Title: glpK – Glycerol kinase in Escherichia coli

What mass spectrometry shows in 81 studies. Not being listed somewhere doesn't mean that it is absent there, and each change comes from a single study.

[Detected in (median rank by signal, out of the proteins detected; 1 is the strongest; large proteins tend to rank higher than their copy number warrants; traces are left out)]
* bdelloplasts (Escherichia coli with Bdellovibrio bacteriovorus): no. 12 of 670 (1 study)
* adhered cells: no. 53 of 1000 (1 study)
* biofilm: no. 94 of 2100 (2 studies, 13 to 170)
* cultured cells (Escherichia coli with Escherichia virus T7): no. 120 of 2700 (1 study)
* cultured cells (Escherichia coli with Piromyces finnis): no. 110 of 1600 (1 study)
* cultured cells: no. 130 of 1700 (64 studies, middle half 61 to 360)
* cultured cells (Escherichia coli with Eggerthella lenta): no. 260 of 1300 (1 study)
* cultured cells (Escherichia coli with Escherichia phage hildybeyeler): no. 380 of 2400 (1 study)
* biofilm (Proteus mirabilis with Escherichia coli with Enterococcus faecalis): no. 1300 of 5700 (1 study)
* biofilm (Proteus mirabilis with Escherichia coli): no. 1400 of 5300 (1 study)
* SNU-C5 cells (Homo sapiens with Escherichia coli): no. 2900 of 9100 (1 study)

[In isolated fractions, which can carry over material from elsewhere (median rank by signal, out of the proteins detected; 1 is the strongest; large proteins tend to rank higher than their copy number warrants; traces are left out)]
* cultured cells, Tris-soluble fraction: no. 7 of 830 (1 study)
* cultured cells, Tris/SDS-soluble fraction: no. 19 of 650 (1 study)
* cultured cells, outer membrane: no. 39 of 400 (1 study)
* cultured cells, membrane vesicles, gradient fraction 8: no. 87 of 2000 (1 study)
* cultured cells, inclusion bodies: no. 67 of 1100 (1 study)
* cultured cells, membrane vesicles: no. 78 of 1500 (1 study)
* cultured cells, Tris/Triton X-100-soluble fraction: no. 81 of 820 (1 study)
* cultured cells, membrane vesicles, gradient fraction 10: no. 100 of 1100 (1 study)
* cultured cells, membrane vesicles, gradient fraction 7: no. 150 of 2000 (1 study)
* cultured cells, membrane vesicles, gradient fraction 11: no. 160 of 1900 (1 study)
* cultured cells, soluble high molecular weight fraction: no. 160 of 1800 (1 study)
* cultured cells, OOPS interphase: no. 140 of 1100 (1 study)
* cultured cells, membranes: no. 200 of 2000 (1 study)
* cultured cells, insoluble fraction: no. 180 of 1500 (4 studies, 10 to 590)
* cultured cells, membrane vesicles, gradient fraction 6: no. 230 of 2000 (1 study)
* cultured cells, cell surface: no. 160 of 700 (1 study)
* cultured cells, membrane vesicles, gradient fraction 5: no. 290 of 2000 (1 study)
* cultured cells, membrane vesicles, gradient fraction 3: no. 270 of 1600 (1 study)
* cultured cells, membrane vesicles, gradient fraction 4: no. 330 of 2000 (1 study)
* cultured cells, protein aggregates: no. 550 of 2400 (1 study)

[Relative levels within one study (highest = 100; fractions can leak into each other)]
* fractions of cultured cells: membrane vesicles, gradient fraction 8 100, membrane vesicles 97, membrane vesicles, gradient fraction 10 72, membrane vesicles, gradient fraction 7 68, down to membrane vesicles, gradient fraction 5 42
* fractions of cultured cells: Tris-soluble fraction 100, Tris/SDS-soluble fraction 82, Tris/Triton X-100-soluble fraction 39

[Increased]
* periplasmic hGH production (OmpA signal peptide) vs empty vector, in Escherichia coli W3110 Δrha cells carrying a rhamnose-inducible expression vector, grown in LB: 1.5x (n=3)
* hfq deletion vs wild type, in Escherichia coli K-12 MG1655 cells grown in Gutnick minimal medium and nitrogen-starved for 24 h: 7.7x (n=3)
* 2,2'-dipyridyl (iron chelation) vs no chelator, in tusA deletion, in Escherichia coli BW25113 cells grown anaerobically in LB with nitrate: 1.7x (n=3)
* K4M* strain vs K4e parental strain, during mevalonate production, in engineered formatotrophic Escherichia coli K4 strains carrying the mevalonate pathway plasmid: 2.2x (n=4)
* evolved K4Me1 vs K4e parental strain, during mevalonate production, in engineered formatotrophic Escherichia coli K4 strains carrying the mevalonate pathway plasmid: 3x (n=4)
* evolved K4Me2 vs K4e parental strain, during mevalonate production, in engineered formatotrophic Escherichia coli K4 strains carrying the mevalonate pathway plasmid: 9.7x (n=4)
* K4M* strain vs K4e parental strain, in engineered formatotrophic Escherichia coli K4 strains: 1.8x (n=3); this study has 2 more such comparisons
* EPEC-0 infection (2 h) vs uninfected, in human SNU-C5 colorectal cancer cells: 5.2x (n=2)
* EPEC-1 infection (2 h) vs uninfected, in human SNU-C5 colorectal cancer cells: 26x (n=2)
* EPEC-2 infection (2 h) vs uninfected, in human SNU-C5 colorectal cancer cells: 22x (n=2)
* EPEC-1 TirAA infection (2 h) vs uninfected, in human SNU-C5 colorectal cancer cells: 26x (n=2)

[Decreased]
* dnaKJ deletion vs wild type, in Escherichia coli MG1655 cells grown in LB: 1.6x (n=2)
* dnaKJ and lon deletion vs wild type, in Escherichia coli MG1655 cells grown in LB: 1.7x (n=2)
* 90 min outgrowth vs stationary phase (0 min), in Escherichia coli K-12 cells growing in LB: 2.8x (n=2)
* exponential phase vs lag phase, in OOPS interphase (protein-RNA adducts) from UV-cross-linked Escherichia coli K-12 DH5α cells grown in M9LB medium: 1.5x (n=3)
* early stationary phase vs exponential phase, in OOPS interphase (protein-RNA adducts) from UV-cross-linked Escherichia coli K-12 DH5α cells grown in M9LB medium: 1.4x (n=3)
* nitroxoline-resistant mutant M7 vs wild type, in Escherichia coli ATCC 25922 grown to early stationary phase in Mueller-Hinton broth: 1.6x (n=4)
* nitroxoline-resistant mutant M10 vs wild type, in Escherichia coli ATCC 25922 grown to early stationary phase in Mueller-Hinton broth: 2.5x (n=4)
* recA deletion vs wild type, both treated with ciprofloxacin, in Escherichia coli clinical isolate FI14 cultures in LB medium: 2.3x (n=6)

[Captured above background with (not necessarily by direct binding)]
* RpoB-SPA pull-down vs untagged K12 mock pull-down, in anti-FLAG pull-downs from Escherichia coli K12 lysate with TEV elution: 2.7x (n=3, technical repeats)
* HRP-coated E. coli phagosome labeling vs unlabeled E. coli control, in phagosome lumen proximity-labeling pull-downs from immortalized mouse bone marrow-derived macrophages: quantified only in HRP E. coli (n=3)

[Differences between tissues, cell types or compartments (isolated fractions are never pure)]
* Tris/Triton X-100-soluble fraction vs Tris-soluble fraction, in Escherichia coli K-12 MG1655 cells grown in LB to early stationary phase: 1.7x lower (n=3)
* outer membrane vesicles vs parent whole bacteria, in Escherichia coli cultured cells: 2.1x lower (n=3)